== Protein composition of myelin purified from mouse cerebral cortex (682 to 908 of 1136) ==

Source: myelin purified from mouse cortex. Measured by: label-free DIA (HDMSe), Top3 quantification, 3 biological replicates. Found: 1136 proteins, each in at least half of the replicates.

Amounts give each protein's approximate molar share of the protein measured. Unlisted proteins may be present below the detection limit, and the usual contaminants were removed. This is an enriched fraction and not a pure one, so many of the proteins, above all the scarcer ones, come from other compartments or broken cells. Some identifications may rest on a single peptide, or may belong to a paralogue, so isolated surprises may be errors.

Fabp5 (Fatty acid-binding protein 5): 0.019%; Cyfip2 (Cytoplasmic FMR1-interacting protein 2): 0.019%; Mcu (Calcium uniporter protein, mitochondrial): 0.019%; Pc (Pyruvate carboxylase, mitochondrial): 0.019%; Daam2 (Disheveled-associated activator of morphogenesis 2): 0.019%; Aifm1 (Apoptosis-inducing factor 1, mitochondrial): 0.019%; Prkaca (cAMP-dependent protein kinase catalytic subunit alpha): 0.019%; Tpt1 (Translationally-controlled tumor protein): 0.019%; Homer1 (Homer protein homolog 1): 0.019%; Prkacb (cAMP-dependent protein kinase catalytic subunit beta): 0.019%; Etfa (Electron transfer flavoprotein subunit alpha, mitochondrial): 0.019%; Rhot1 (Mitochondrial Rho GTPase 1): 0.019%; Blk (Tyrosine-protein kinase Blk): 0.019%; Sdhc (Succinate dehydrogenase cytochrome b560 subunit, mitochondrial): 0.018%; Cd200 (OX-2 membrane glycoprotein): 0.018%; Iqsec1 (IQ motif and SEC7 domain-containing protein 1): 0.018%; Cyrib (CYFIP-related Rac1 interactor B): 0.018%; Gk2 (Glycerol kinase 2): 0.018%; Flt4 (Vascular endothelial growth factor receptor 3): 0.018%, seen in 2 of 3; Micos13 (MICOS complex subunit MIC13): 0.018%; Hcn2 (Potassium/sodium hyperpolarization-activated cyclic nucleotide-gated channel 2): 0.018%.
Uba1 (Ubiquitin-like modifier-activating enzyme 1): 0.018%; Vapa (Vesicle-associated membrane protein-associated protein A): 0.018%; Dync1li2 (Cytoplasmic dynein 1 light intermediate chain 2): 0.018%; App (Amyloid-beta precursor protein): 0.018%; Rock2 (Rho-associated protein kinase 2): 0.018%; Add1 (Alpha-adducin): 0.018%; Adam10 (Disintegrin and metalloproteinase domain-containing protein 10): 0.018%; Pafah1b2 (Platelet-activating factor acetylhydrolase IB subunit alpha2): 0.018%; Pfn2 (Profilin-2): 0.018%; Gpd1l (Glycerol-3-phosphate dehydrogenase 1-like protein): 0.018%; Plcl1 (Inactive phospholipase C-like protein 1): 0.017%; Llgl1 (Lethal(2) giant larvae protein homolog 1): 0.017%; Atp6v1d (V-type proton ATPase subunit D): 0.017%; Cfl2 (Cofilin-2): 0.017%; Dstn (Destrin): 0.017%; Rab31 (Ras-related protein Rab-31): 0.017%; Prdx4 (Peroxiredoxin-4): 0.017%; Stxbp6 (Syntaxin-binding protein 6): 0.017%; Coro1a (Coronin-1A): 0.017%, seen in 2 of 3; Dclk1 (Serine/threonine-protein kinase DCLK1): 0.017%; Ndrg3 (Protein NDRG3): 0.017%.
Shisa4 (Protein shisa-4): 0.017%; Rph3a (Rabphilin-3A): 0.017%; Gng4 (Guanine nucleotide-binding protein G(I)/G(S)/G(O) subunit gamma-4): 0.017%; Plcl2 (Inactive phospholipase C-like protein 2): 0.017%; Flot2 (Flotillin-2): 0.017%; Pex5l (PEX5-related protein): 0.017%; Hibadh (3-hydroxyisobutyrate dehydrogenase, mitochondrial): 0.017%; Snx1 (Sorting nexin-1): 0.016%, seen in 2 of 3; Fermt2 (Fermitin family homolog 2): 0.016%, seen in 2 of 3; Rab8b (Ras-related protein Rab-8B): 0.016%; Chmp4b (Charged multivesicular body protein 4b): 0.016%; Faim2 (Protein lifeguard 2): 0.016%; Exog (Nuclease EXOG, mitochondrial): 0.016%; Hint3 (Adenosine 5'-monophosphoramidase HINT3): 0.016%; Myl12b (Myosin regulatory light chain 12B): 0.016%; Gnai3 (Guanine nucleotide-binding protein G(i) subunit alpha-3): 0.016%; Glod4 (Glyoxalase domain-containing protein 4): 0.016%; Grin1 (Glutamate receptor ionotropic, NMDA 1): 0.016%, seen in 2 of 3; Ppp1r14a (Protein phosphatase 1 regulatory subunit 14A): 0.016%; Dnajb2 (DnaJ homolog subfamily B member 2): 0.016%; Stxbp2 (Syntaxin-binding protein 2): 0.016%.
Ppib (Peptidyl-prolyl cis-trans isomerase B): 0.016%; Slc44a2 (Choline transporter-like protein 2): 0.016%; Apod (Apolipoprotein D): 0.016%; Prom1 (Prominin-1): 0.016%; Pld3 (5'-3' exonuclease PLD3): 0.016%; Asrgl1 (Isoaspartyl peptidase/L-asparaginase): 0.016%; Prkcb (Protein kinase C beta type): 0.016%; Folh1 (Glutamate carboxypeptidase 2): 0.016%; Abi2 (Abl interactor 2): 0.016%; Lamp1 (Lysosome-associated membrane glycoprotein 1): 0.016%; Pmpcb (Mitochondrial-processing peptidase subunit beta): 0.016%, seen in 2 of 3; Tomm40 (Mitochondrial import receptor subunit TOM40 homolog): 0.016%; Gpd1 (Glycerol-3-phosphate dehydrogenase [NAD(+)], cytoplasmic): 0.015%; Atp5f1e (ATP synthase F(1) complex subunit epsilon, mitochondrial): 0.015%, seen in 2 of 3; Tpm3 (Tropomyosin alpha-3 chain): 0.015%; Map1lc3b (Microtubule-associated protein 1 light chain 3 beta): 0.015%; Pitpna (Phosphatidylinositol transfer protein alpha isoform): 0.015%; Grm3 (Metabotropic glutamate receptor 3): 0.015%; Arpc3 (Actin-related protein 2/3 complex subunit 3): 0.015%; Akap5 (A-kinase anchor protein 5): 0.015%; Srgap3 (SLIT-ROBO Rho GTPase-activating protein 3): 0.015%.
Cct3 (T-complex protein 1 subunit gamma): 0.015%; Nipsnap2 (Protein NipSnap homolog 2): 0.015%; Dnaja2 (DnaJ homolog subfamily A member 2): 0.015%; Timm50 (Mitochondrial import inner membrane translocase subunit TIM50): 0.015%; Timm13 (Mitochondrial import inner membrane translocase subunit Tim13): 0.015%; Dars1 (Aspartate--tRNA ligase, cytoplasmic): 0.015%, seen in 2 of 3; Stx4 (Syntaxin-4): 0.015%; Mark2 (Serine/threonine-protein kinase MARK2): 0.015%; Ppp2ca (Serine/threonine-protein phosphatase 2A catalytic subunit alpha isoform): 0.015%; Etfdh (Electron transfer flavoprotein-ubiquinone oxidoreductase, mitochondrial): 0.015%; Cd59a (CD59A glycoprotein): 0.015%, seen in 2 of 3; Serpinb1a (Leukocyte elastase inhibitor A): 0.015%; Hint1 (Adenosine 5'-monophosphoramidase HINT1): 0.015%; Gpr158 (Metabotropic glycine receptor): 0.015%; Gmps (GMP synthase [glutamine-hydrolyzing]): 0.015%; Golga7 (Golgin subfamily A member 7): 0.014%; Fah (Fumarylacetoacetase): 0.014%; Mpp3 (MAGUK p55 subfamily member 3): 0.014%; Rab6b (Ras-related protein Rab-6B): 0.014%; Mff (Mitochondrial fission factor): 0.014%; Clec2l (C-type lectin domain family 2 member L): 0.014%.
Slc25a13 (Electrogenic aspartate/glutamate antiporter SLC25A13, mitochondrial): 0.014%; Picalm (Phosphatidylinositol-binding clathrin assembly protein): 0.014%; Gas7 (Growth arrest-specific protein 7): 0.014%; Cct5 (T-complex protein 1 subunit epsilon): 0.014%; Ogn (Mimecan): 0.014%, seen in 2 of 3; Ppp1cc (Serine/threonine-protein phosphatase PP1-gamma catalytic subunit): 0.014%; Fxyd6 (FXYD domain-containing ion transport regulator 6): 0.014%; Pgrmc1 (Membrane-associated progesterone receptor component 1): 0.014%; Pin1 (Peptidyl-prolyl cis-trans isomerase NIMA-interacting 1): 0.014%; Msn (Moesin): 0.014%; Src (Proto-oncogene tyrosine-protein kinase Src): 0.014%; Cat (Catalase): 0.014%; Arpc5l (Actin-related protein 2/3 complex subunit 5-like protein): 0.014%; Sft2d2 (Vesicle transport protein SFT2B): 0.014%, seen in 2 of 3; Rap1gds1 (Rap1 GTPase-GDP dissociation stimulator 1): 0.014%; Myl6 (Myosin light polypeptide 6): 0.014%; Gfap (Glial fibrillary acidic protein): 0.014%; Tmem11 (Transmembrane protein 11, mitochondrial): 0.014%; Lin7a (Protein lin-7 homolog A): 0.014%; Chp1 (Calcineurin B homologous protein 1): 0.014%; Capzb (F-actin-capping protein subunit beta): 0.013%.
Slc9a1 (Sodium/hydrogen exchanger 1): 0.013%; Acsl6 (Long-chain-fatty-acid--CoA ligase 6): 0.013%; Epb41l1 (Band 4.1-like protein 1): 0.013%; Ncs1 (Neuronal calcium sensor 1): 0.013%; Plekhb1 (Pleckstrin homology domain-containing family B member 1): 0.013%; Mtmr2 (Phosphatidylinositol-3,5-bisphosphate 3-phosphatase MTMR2): 0.013%; Cdk17 (Cyclin-dependent kinase 17): 0.013%, seen in 2 of 3; Comtd1 (Catechol O-methyltransferase domain-containing protein 1): 0.013%; Cyb5a (Cytochrome b5): 0.013%; Gabrb2 (Gamma-aminobutyric acid receptor subunit beta-2): 0.013%; Pdxk (Pyridoxal kinase): 0.013%; Ptprs (Receptor-type tyrosine-protein phosphatase S): 0.013%, seen in 2 of 3; Cct8 (T-complex protein 1 subunit theta): 0.013%; Phf24 (PHD finger protein 24): 0.013%; Icam5 (Intercellular adhesion molecule 5): 0.013%; Lypla2 (Acyl-protein thioesterase 2): 0.013%; Nt5dc3 (5'-nucleotidase domain-containing protein 3): 0.013%; Vps13b (Intermembrane lipid transfer protein VPS13B): 0.013%, seen in 2 of 3; Hpcal4 (Hippocalcin-like protein 4): 0.013%; Cox5b (Cytochrome c oxidase subunit 5B, mitochondrial): 0.013%, seen in 2 of 3; Prkar2a (cAMP-dependent protein kinase type II-alpha regulatory subunit): 0.013%.
Rab4a (Ras-related protein Rab-4A): 0.012%; Trim23 (E3 ubiquitin-protein ligase TRIM23): 0.012%; Fasn (Fatty acid synthase): 0.012%, seen in 2 of 3; Myh14 (Myosin-14): 0.012%, seen in 2 of 3; Cds2 (Phosphatidate cytidylyltransferase 2): 0.012%, seen in 2 of 3; Atp6v1b1 (V-type proton ATPase subunit B, kidney isoform): 0.012%; Dpysl3 (Dihydropyrimidinase-related protein 3): 0.012%; Skp1 (S-phase kinase-associated protein 1): 0.012%; Epn2 (Epsin-2): 0.012%; Anxa5 (Annexin A5): 0.012%; Hck (Tyrosine-protein kinase HCK): 0.012%; Gprin1 (G protein-regulated inducer of neurite outgrowth 1): 0.012%; Nectin1 (Nectin-1): 0.012%; Pcyox1 (Prenylcysteine oxidase 1): 0.012%; S1pr5 (Sphingosine 1-phosphate receptor 5): 0.012%; Rab21 (Ras-related protein Rab-21): 0.012%; Gria4 (Glutamate receptor 4): 0.012%; Lingo1 (Leucine-rich repeat and immunoglobulin-like domain-containing nogo receptor-interacting protein 1): 0.012%; Nebl (LIM zinc-binding domain-containing Nebulette): 0.012%; Hycc2 (Hyccin 2): 0.012%; Actn4 (Alpha-actinin-4): 0.012%.
Mrpl12 (Large ribosomal subunit protein bL12m): 0.012%; Sord (Sorbitol dehydrogenase): 0.012%, seen in 2 of 3; Nrxn1 (Neurexin-1): 0.011%; Mtarc2 (Mitochondrial amidoxime reducing component 2): 0.011%; Pakap (PALM2-AKAP2 fusion protein): 0.011%; Rab3d (Ras-related protein Rab-3D): 0.011%; Stx7 (Syntaxin-7): 0.011%; Ppa2 (Inorganic pyrophosphatase 2, mitochondrial): 0.011%, seen in 2 of 3; Diras2 (GTP-binding protein Di-Ras2): 0.011%; Syt7 (Synaptotagmin-7): 0.011%; Lyn (Tyrosine-protein kinase Lyn): 0.011%, seen in 2 of 3; Prkcd (Protein kinase C delta type): 0.011%; Cct6a (T-complex protein 1 subunit zeta): 0.011%; Akap7 (A-kinase anchor protein 7 isoform gamma): 0.011%; Rab4b (Ras-related protein Rab-4B): 0.011%; Park7 (Parkinson disease protein 7 homolog): 0.011%; Adissp (Adipose-secreted signaling protein): 0.011%; Fam162a (Protein FAM162A): 0.011%; Atad1 (Outer mitochondrial transmembrane helix translocase): 0.011%, seen in 2 of 3; Krt7 (Keratin, type II cytoskeletal 7): 0.011%; Aak1 (AP2-associated protein kinase 1): 0.011%.
Cct4 (T-complex protein 1 subunit delta): 0.011%; Nherf1 (Na(+)/H(+) exchange regulatory cofactor NHE-RF1): 0.011%; Hadhb (Trifunctional enzyme subunit beta, mitochondrial): 0.011%; Maoa (Amine oxidase [flavin-containing] A): 0.011%; Slc1a4 (Neutral amino acid transporter A): 0.011%; Efnb3 (Ephrin-B3): 0.011%; Hsd17b12 (Very-long-chain 3-oxoacyl-CoA reductase): 0.011%, seen in 2 of 3; Mcts1 (Malignant T-cell-amplified sequence 1): 0.011%, seen in 2 of 3; Paics (Bifunctional phosphoribosylaminoimidazole carboxylase/phosphoribosylaminoimidazole succinocarboxamide synthetase): 0.011%; Ptgds (Prostaglandin-H2 D-isomerase): 0.011%; Pcbp1 (Poly(rC)-binding protein 1): 0.011%; Aldh2 (Aldehyde dehydrogenase, mitochondrial): 0.011%; Atp4a (Potassium-transporting ATPase alpha chain 1): 0.011%; Ckmt2 (Creatine kinase S-type, mitochondrial): 0.011%; Gnal (Guanine nucleotide-binding protein G(olf) subunit alpha): 0.011%, seen in 2 of 3; Hsd17b10 (3-hydroxyacyl-CoA dehydrogenase type-2): 0.011%; Ociad1 (OCIA domain-containing protein 1): 0.011%; Plcb2 (1-phosphatidylinositol 4,5-bisphosphate phosphodiesterase beta-2): 0.01%, seen in 2 of 3; Tf (Serotransferrin): 0.01%; Anxa11 (Annexin A11): 0.01%; Mapk3 (Mitogen-activated protein kinase 3): 0.01%.
Agpat4 (1-acyl-sn-glycerol-3-phosphate acyltransferase delta): 0.01%; Csnk2a1 (Casein kinase II subunit alpha): 0.01%; Rgs6 (Regulator of G-protein signaling 6): 0.01%; Eif4h (Eukaryotic translation initiation factor 4H): 0.01%; Mras (Ras-related protein M-Ras): 0.01%; Atl1 (Atlastin-1): 0.01%; Prps2 (Ribose-phosphate pyrophosphokinase 2): 0.01%; Naxd (ATP-dependent (S)-NAD(P)H-hydrate dehydratase): 0.01%; Mapk15 (Mitogen-activated protein kinase 15): 0.01%, seen in 2 of 3; Slc25a23 (Mitochondrial adenyl nucleotide antiporter SLC25A23): 0.01%; Nras (GTPase NRas): 0.01%; Abr (Active breakpoint cluster region-related protein): 0.01%; Lin7c (Protein lin-7 homolog C): 0.01%; Add3 (Gamma-adducin): 0.01%; Cacng8 (Voltage-dependent calcium channel gamma-8 subunit): 0.01%; Ak1 (Adenylate kinase isoenzyme 1): 0.01%; Rufy3 (Protein RUFY3): 0.0098%.